## ATP5F1E, ATP synthase F1 subunit epsilon in Chlorocebus sabaeus [A0A0D9RSU6]

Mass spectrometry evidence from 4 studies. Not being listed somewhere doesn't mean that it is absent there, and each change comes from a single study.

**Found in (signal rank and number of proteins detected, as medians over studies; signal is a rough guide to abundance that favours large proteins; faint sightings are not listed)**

• COS-7 cells: #1100 of 7900 (1 study)
• Vero E6 cells (Chlorocebus sabaeus with Severe acute respiratory syndrome coronavirus 2): #1600 of 4400 (3 studies, 1300 to 2200)
• Vero E6 cells: #2500 of 5100 (2 studies, 2400 to 2700)